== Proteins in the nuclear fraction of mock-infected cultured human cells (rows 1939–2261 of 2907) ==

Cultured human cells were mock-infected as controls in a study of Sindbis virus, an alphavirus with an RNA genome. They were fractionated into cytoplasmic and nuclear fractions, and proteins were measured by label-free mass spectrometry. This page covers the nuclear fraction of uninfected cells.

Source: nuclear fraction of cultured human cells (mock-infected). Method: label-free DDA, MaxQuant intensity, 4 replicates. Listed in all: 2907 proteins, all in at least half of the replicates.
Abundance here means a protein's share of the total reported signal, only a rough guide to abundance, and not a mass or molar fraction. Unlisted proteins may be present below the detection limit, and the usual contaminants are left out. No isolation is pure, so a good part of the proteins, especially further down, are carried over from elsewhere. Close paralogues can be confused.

Rank	Symbol	Abundance (ppm)	Detected in	Known location
1939	RRM2	12	4/4	cytoplasm and nucleus
1940	SETD7	12	4/4	nucleus and chromosome
1941	MKRN2	12	4/4	cytoplasm and nucleus
1942	TMA7	12	4/4	
1943	AKAP1	12	4/4	mitochondrion
1944	MRPS16	12	4/4	mitochondrion
1945	CTSA	12	4/4	lysosome
1946	UBE2L3	12	4/4	nucleus and cytoplasm
1947	LEMD3	12	4/4	nucleus
1948	POLDIP2	12	4/4	mitochondrion and nucleus
1949	SRP54	12	4/4	nucleus and cytoplasm
1950	SEPTIN7	12	4/4	cytoplasm and chromosome
1951	ZNF280C	12	4/4	nucleus
1952	AFDN	12	4/4	cell junction and adherens junction
1953	UNC45A	12	4/4	cytoplasm and perinuclear region
1954	DCAF1	12	4/4	cytoplasm and nucleus
1955	NDUFA12	12	4/4	mitochondrion
1956	PSMA4	12	4/4	cytoplasm and nucleus
1957	SRC	12	3/4	cell membrane and mitochondrion
1958	CDC26	12	4/4	nucleus
1959	SPATS2L	12	4/4	cytoplasm and nucleus
1960	TTF1	12	4/4	nucleus and nucleolus
1961	BCL7C	12	4/4	
1962	INTS2	12	4/4	nucleus and cytoplasm
1963	INTS1	12	4/4	nucleus
1964	NDUFA6	12	4/4	mitochondrion
1965	MRI1	12	3/4	nucleus and cytoplasm
1966	NDUFB3	12	4/4	mitochondrion
1967	LRRC1	12	4/4	cytoplasm and membrane
1968	RNF213	12	4/4	cytoplasm and cytosol
1969	NDUFB8	12	4/4	mitochondrion
1970	PRKCA	11	4/4	cytoplasm and cell membrane
1971	YARS2	11	4/4	mitochondrion
1972	MAVS	11	4/4	mitochondrion and peroxisome
1973	PTPN1	11	4/4	endoplasmic reticulum
1974	PRRC2B	11	4/4	
1975	ATP5F1D	11	3/4	mitochondrion
1976	STT3B	11	4/4	endoplasmic reticulum
1977	DNAJC10	11	4/4	endoplasmic reticulum
1978	COPZ1	11	4/4	cytoplasm and Golgi
1979	PCLAF	11	4/4	nucleus and cytoplasm
1980	TRIP6	11	3/4	cytoplasm and cytoskeleton
1981	DNAJC21	11	4/4	cytoplasm and nucleus
1982	ETFB	11	4/4	mitochondrion
1983	MRPS2	11	4/4	mitochondrion
1984	XPOT	11	4/4	nucleus and cytoplasm
1985	MGST1	11	4/4	endoplasmic reticulum and mitochondrion
1986	NUDT1	11	4/4	cytoplasm and cytosol
1987	DCTN1	11	4/4	cytoplasm and cytoskeleton
1988	MRPS18B	11	4/4	mitochondrion
1989	CROCC	11	3/4	cytoplasm and cytoskeleton
1990	CNPY2	11	4/4	endoplasmic reticulum
1991	CDK7	11	4/4	nucleus and cytoplasm
1992	MTPN	11	4/4	cytoplasm and nucleus
1993	DAD1	11	4/4	endoplasmic reticulum
1994	SEC24C	11	4/4	cytoplasmic vesicle and copii-coated vesicle membrane
1995	BZW1	11	4/4	
1996	NDUFS6	11	4/4	mitochondrion
1997	ARF6	11	4/4	cytoplasm and cytosol
1998	ERI1	11	4/4	cytoplasm and nucleus
1999	INTS11	11	4/4	nucleus and cytoplasm
2000	AKR1A1	11	4/4	cytoplasm and cytosol
2001	EXOC4	11	4/4	midbody and midbody ring
2002	SAR1A	11	4/4	endoplasmic reticulum and Golgi
2003	ASCC1	11	4/4	nucleus
2004	TMEM256	11	4/4	membrane
2005	COPS7A	11	4/4	cytoplasm and nucleus
2006	DNMT3A	11	4/4	nucleus and chromosome
2007	NCDN	11	3/4	cytoplasm and cytosol
2008	NOM1	11	4/4	nucleus and nucleolus
2009	AP1M1	11	4/4	Golgi and cytoplasmic vesicle
2010	PITPNB	11	4/4	Golgi and endoplasmic reticulum
2011	CSNK1G1/CSNK1G3/CSNK1G2	11	4/4	cytoplasm
2012	GOPC	11	4/4	cytoplasm and Golgi
2013	ZNF598	11	4/4	cytoplasm and cytosol
2014	SDHB	11	4/4	mitochondrion
2015	KAT6A	11	4/4	nucleus and nucleolus
2016	FYN	11	4/4	cytoplasm and nucleus
2017	PM20D2	11	4/4	
2018	PFDN6	11	4/4	
2019	EPHA2	11	4/4	cell membrane and cell projection
2020	EMC1	11	4/4	endoplasmic reticulum
2021	SPTLC1	11	4/4	endoplasmic reticulum
2022	DYNC1LI1	11	4/4	cytoplasm and chromosome
2023	ECH1	11	4/4	mitochondrion and peroxisome
2024	MAP2K1	11	3/4	cytoplasm and cytoskeleton
2025	CNOT3	11	4/4	cytoplasm and nucleus
2026	CSK	11	4/4	cytoplasm and cell membrane
2027	HYOU1	10	4/4	endoplasmic reticulum
2028	RAB2A	10	4/4	endoplasmic reticulum and melanosome
2029	C8orf33	10	4/4	
2030	C2orf49	10	4/4	nucleus
2031	GLA	10	4/4	lysosome
2032	GEMIN6	10	4/4	nucleus and nucleoplasm
2033	SDCBP	10	4/4	cell junction and focal adhesion
2034	COPS7B	10	4/4	cytoplasm and nucleus
2035	IMPDH1	10	4/4	cytoplasm and nucleus
2036	WDR70	10	4/4	
2037	NTMT1	10	4/4	nucleus
2038	WDR55	10	4/4	nucleus and nucleolus
2039	NDUFA5	10	4/4	mitochondrion
2040	FKBP5	10	4/4	cytoplasm and nucleus
2041	NTPCR	10	4/4	
2042	GFPT1	10	4/4	
2043	GLB1	10	4/4	lysosome and cytoplasm
2044	ASCC2	10	4/4	nucleus
2045	CTSD	10	4/4	lysosome and melanosome
2046	DNMT3B	10	4/4	nucleus
2047	PITPNA	10	4/4	cytoplasm and nucleus
2048	TSNAX	10	4/4	cytoplasm and perinuclear region
2049	RBM27	10	4/4	cytoplasm and nucleus
2050	TXLNG	10	4/4	nucleus and cytoplasm
2051	INTS10	10	4/4	nucleus
2052	VPS36	10	4/4	cytoplasm and endosome
2053	VPS26A	10	4/4	cytoplasm and endosome membrane
2054	HM13	10	4/4	endoplasmic reticulum and membrane
2055	OGDH	10	4/4	mitochondrion and nucleus
2056	POLE	10	4/4	nucleus
2057	DRAP1	10	4/4	nucleus
2058	KCTD12	10	4/4	presynaptic cell membrane and postsynaptic cell membrane
2059	WDR77	10	4/4	nucleus and cytoplasm
2060	PCYOX1L	10	4/4	secreted
2061	TAF9B/TAF9	10	4/4	nucleus
2062	SPCS2	10	4/4	endoplasmic reticulum
2063	TIMM17B	10	3/4	mitochondrion
2064	PRKAA1	10	4/4	cytoplasm and nucleus
2065	RAB18	10	4/4	endoplasmic reticulum and Golgi
2066	MBD1	10	4/4	nucleus and chromosome
2067	NDUFA10	10	4/4	mitochondrion
2068	SENP1	10	4/4	nucleus and cytoplasm
2069	MRPL11	10	4/4	mitochondrion
2070	TXNDC17	10	4/4	cytoplasm
2071	PRMT3	9.9	3/4	cytoplasm and cytosol
2072	SLC38A2	9.9	3/4	cell membrane
2073	CWF19L1	9.9	4/4	
2074	VPS28	9.9	3/4	cell membrane and late endosome membrane
2075	MTMR2	9.9	4/4	cytoplasm and early endosome membrane
2076	SLIT2	9.9	4/4	secreted
2077	ATPAF1	9.8	4/4	mitochondrion
2078	UBE2S	9.8	4/4	
2079	AHSA1	9.7	4/4	cytoplasm and cytosol
2080	RNF169	9.7	4/4	chromosome and nucleus
2081	NDUFA13	9.7	4/4	mitochondrion and nucleus
2082	TMED2	9.7	4/4	cytoplasmic vesicle membrane and cytoplasmic vesicle
2083	COX6B1	9.7	4/4	mitochondrion
2084	NSUN5	9.7	4/4	nucleus and nucleolus
2085	COMMD8	9.6	4/4	cytoplasm and nucleus
2086	NDUFB5	9.6	4/4	mitochondrion
2087	NDUFAF3	9.6	4/4	nucleus and mitochondrion
2088	VAT1	9.6	4/4	cytoplasm and mitochondrion
2089	DIABLO	9.6	4/4	mitochondrion and cytoplasm
2090	TRMT2A	9.5	4/4	cytoplasm and cytosol
2091	CACNA2D1	9.5	4/4	membrane and cell membrane
2092	MRPL19	9.5	4/4	mitochondrion
2093	KDM5B	9.5	4/4	nucleus
2094	PYGL	9.5	4/4	cytoplasm and cytosol
2095	PEG10	9.4	4/4	extracellular vesicle membrane and cytoplasm
2096	RO60	9.4	4/4	cytoplasm
2097	GDI1	9.4	4/4	cytoplasm and Golgi
2098	LRRC40	9.4	4/4	
2099	CYCS	9.4	4/4	mitochondrion
2100	TSG101	9.4	4/4	cytoplasm and early endosome membrane
2101	NPLOC4	9.4	4/4	cytoplasm and cytosol
2102	CDC42BPA	9.4	4/4	cytoplasm and cell projection
2103	NRDE2	9.3	4/4	nucleus and nucleolus
2104	ATXN10	9.3	4/4	cytoplasm and perinuclear region
2105	MED1	9.3	3/4	nucleus
2106	MRPS25	9.3	4/4	mitochondrion
2107	ZMYND11	9.3	4/4	nucleus and chromosome
2108	UBE2E1/UBE2E2/UBE2E3	9.3	4/4	nucleus
2109	MRPL15	9.2	4/4	mitochondrion
2110	BLVRA	9.2	4/4	cytoplasm and cytosol
2111	MTHFD1L	9.2	4/4	mitochondrion
2112	ARPC1B	9.2	4/4	cytoplasm and cytoskeleton
2113	UMPS	9.2	4/4	
2114	MAPK1	9.2	4/4	cytoplasm and cytoskeleton
2115	CNN3	9.1	4/4	
2116	PTGES3	9	4/4	cytoplasm
2117	MED16	9	4/4	nucleus
2118	DNAJB1	9	4/4	cytoplasm and nucleus
2119	PPAT	9	4/4	
2120	IPO9	9	4/4	cytoplasm and nucleus
2121	ME1	8.9	3/4	cytoplasm
2122	STRN4	8.9	3/4	cytoplasm
2123	LETM1	8.9	4/4	mitochondrion
2124	PI4KA	8.9	4/4	cytoplasm and cell membrane
2125	CGGBP1	8.9	4/4	nucleus
2126	EMC7	8.9	4/4	endoplasmic reticulum
2127	CUL2	8.9	4/4	nucleus
2128	ACOT9	8.8	4/4	mitochondrion
2129	DDAH1	8.8	4/4	
2130	SCFD1	8.8	4/4	cytoplasm and endoplasmic reticulum
2131	SLC3A2	8.8	4/4	apical cell membrane and cell membrane
2132	DBNL	8.8	4/4	cytoplasm and cytoskeleton
2133	CEP43	8.8	4/4	cytoplasm and cytoskeleton
2134	AKAP17A	8.8	4/4	nucleus
2135	AP2S1	8.7	4/4	cell membrane and membrane
2136	EIF2B3	8.7	4/4	cytoplasm and cytosol
2137	BAX	8.7	4/4	mitochondrion and cytoplasm
2138	MRPL2	8.7	4/4	mitochondrion
2139	PIK3R2/PIK3R1/PIK3R3	8.7	4/4	
2140	SLC7A5/SLC7A7	8.6	2/4	apical cell membrane and cell membrane
2141	ZMPSTE24	8.6	4/4	endoplasmic reticulum and nucleus
2142	ANK3	8.6	4/4	cytoplasm and cytoskeleton
2143	TSN	8.6	4/4	cytoplasm and nucleus
2144	RTF2	8.6	4/4	chromosome
2145	FOXK2	8.5	4/4	nucleus and cytoplasm
2146	NUTF2	8.5	4/4	cytoplasm and cytosol
2147	ITGB1	8.5	4/4	cell membrane and cell projection
2148	TLK2	8.5	4/4	nucleus and nucleoplasm
2149	MNAT1	8.5	4/4	nucleus
2150	NME3	8.5	4/4	mitochondrion and cytoplasm
2151	ANKHD1	8.5	4/4	cytoplasm
2152	GLG1	8.4	4/4	Golgi and cytoplasm
2153	C9orf78	8.4	4/4	nucleus and chromosome
2154	ACAA2	8.4	4/4	mitochondrion
2155	XPO5	8.4	4/4	nucleus and cytoplasm
2156	DTYMK	8.4	4/4	
2157	PELO	8.4	4/4	cytoplasm
2158	SGPL1	8.4	4/4	endoplasmic reticulum
2159	RCN2	8.3	4/4	endoplasmic reticulum
2160	MRPL22	8.3	4/4	mitochondrion
2161	CNOT7	8.3	4/4	nucleus and cytoplasm
2162	KGD4	8.3	4/4	mitochondrion
2163	ATP5F1C	8.3	4/4	mitochondrion
2164	INTS3	8.3	3/4	nucleus and cytoplasm
2165	MRPL46	8.3	4/4	mitochondrion
2166	JPT2	8.3	4/4	cytoplasm and nucleus
2167	C1orf52	8.3	4/4	
2168	PRKCI	8.3	4/4	cytoplasm and membrane
2169	PMPCA	8.3	4/4	mitochondrion
2170	TBC1D13	8.2	4/4	membrane and cytoplasm
2171	ZC3H7B	8.2	4/4	nucleus
2172	RTN4	8.2	4/4	endoplasmic reticulum and cell membrane
2173	MED14	8.2	4/4	nucleus
2174	MYL1/MYL3	8.1	3/4	
2175	LGALS3	8	4/4	cytoplasm and nucleus
2176	TIA1	8	4/4	nucleus and cytoplasm
2177	RBM12	8	4/4	nucleus
2178	NNT	8	4/4	mitochondrion
2179	SEPTIN9	8	4/4	cytoplasm and cytoskeleton
2180	NCAPH	8	4/4	nucleus and cytoplasm
2181	ERCC3	8	4/4	nucleus
2182	TAF5	8	4/4	nucleus
2183	PPFIA1	8	4/4	cytoplasm and cell cortex
2184	GLOD4	7.9	4/4	mitochondrion
2185	CNP	7.9	4/4	membrane and melanosome
2186	LSR	7.9	4/4	cell membrane and cell junction
2187	UFL1	7.9	3/4	endoplasmic reticulum and cytoplasm
2188	CDK4	7.9	4/4	cytoplasm and nucleus
2189	CACTIN	7.9	4/4	nucleus and cytoplasm
2190	IRF2BP2	7.9	4/4	cytoplasm and nucleus
2191	NDUFB6	7.9	4/4	mitochondrion
2192	UQCC1	7.8	4/4	mitochondrion and cytoplasmic vesicle
2193	PUS1	7.8	4/4	mitochondrion and nucleus
2194	BLVRB	7.8	3/4	cytoplasm
2195	CLTB	7.8	4/4	cytoplasmic vesicle membrane and membrane
2196	DCUN1D1	7.8	4/4	nucleus and cytoplasm
2197	NSD1	7.7	4/4	nucleus and chromosome
2198	ATP6V1H	7.7	4/4	cytoplasmic vesicle and clathrin-coated vesicle membrane
2199	SBDS	7.7	4/4	cytoplasm and nucleus
2200	HSPA14	7.6	4/4	cytoplasm and cytosol
2201	STK26/STK24	7.6	4/4	cytoplasm and Golgi
2202	COX5B	7.6	4/4	mitochondrion
2203	BID	7.6	3/4	cytoplasm and mitochondrion
2204	PTPA	7.6	4/4	cytoplasm and nucleus
2205	COA3	7.6	4/4	mitochondrion
2206	CUL3	7.6	3/4	nucleus and Golgi
2207	CHMP5	7.6	4/4	cytoplasm and cytosol
2208	ERBIN	7.6	4/4	cell junction and hemidesmosome
2209	TBRG4	7.6	4/4	mitochondrion
2210	TERF1	7.5	4/4	nucleus and cytoplasm
2211	AP2A2	7.5	4/4	cell membrane and membrane
2212	DNM1L	7.5	4/4	cytoplasm and cytosol
2213	ERP44	7.5	3/4	endoplasmic reticulum
2214	TES	7.5	4/4	cytoplasm and cell junction
2215	SLC1A5	7.4	4/4	cell membrane and melanosome
2216	GATA4	7.4	4/4	nucleus
2217	MRPL40	7.4	4/4	mitochondrion
2218	HK2	7.4	4/4	mitochondrion and cytoplasm
2219	VPS16	7.3	4/4	late endosome membrane and lysosome
2220	PRDX5	7.3	4/4	mitochondrion and cytoplasm
2221	GADD45GIP1	7.3	4/4	mitochondrion and nucleus
2222	PRIM1	7.3	4/4	
2223	ZNF768	7.3	4/4	nucleus and chromosome
2224	SEPTIN11	7.2	3/4	cytoplasm and cytoskeleton
2225	PFDN1	7.2	4/4	
2226	PICALM	7.2	4/4	cell membrane and membrane
2227	DPY30	7.2	4/4	nucleus and Golgi
2228	VPS4B	7.2	4/4	late endosome membrane
2229	TWF2	7.2	4/4	cytoplasm and cytoskeleton
2230	RPAP3	7.2	4/4	
2231	MRPL48	7.2	4/4	mitochondrion
2232	ATP5MG	7.2	4/4	mitochondrion
2233	COA6	7.2	4/4	mitochondrion
2234	MSH3	7.2	4/4	
2235	DYNC1I2	7.2	4/4	cytoplasm and cytoskeleton
2236	PDCD2L	7.2	4/4	
2237	RNH1	7.2	4/4	cytoplasm and nucleus
2238	PPP6R3	7.1	4/4	cytoplasm and nucleus
2239	YTHDF1	7.1	4/4	cytoplasm and p-body
2240	RAB10	7.1	4/4	cytoplasmic vesicle membrane and Golgi
2241	AURKA	7.1	4/4	cytoplasm and cytoskeleton
2242	DROSHA	7.1	4/4	nucleus and nucleolus
2243	NENF	7.1	4/4	secreted and extracellular space
2244	PFDN5	7.1	4/4	nucleus and cytoplasm
2245	LCP1	7.1	4/4	cytoplasm and cytoskeleton
2246	SEC61G	7.1	4/4	endoplasmic reticulum
2247	SATB1	7.1	4/4	nucleus and pml body
2248	TIMM8A	7	4/4	mitochondrion
2249	SETD3	7	4/4	cytoplasm and nucleus
2250	VBP1	7	4/4	cytoplasm and nucleus
2251	FH	7	4/4	mitochondrion and cytoplasm
2252	NSF	6.9	4/4	cytoplasm
2253	PPP5C	6.9	4/4	nucleus and cytoplasm
2254	NUDT19	6.9	4/4	peroxisome
2255	MRPS35	6.9	4/4	mitochondrion
2256	MED23	6.9	4/4	nucleus
2257	GALNT2	6.8	4/4	Golgi and secreted
2258	LRRFIP1	6.8	4/4	nucleus and cytoplasm
2259	PTK7	6.8	4/4	membrane and cell junction
2260	MRPL24	6.8	4/4	mitochondrion
2261	AP3B1	6.8	4/4	cytoplasmic vesicle and clathrin-coated vesicle membrane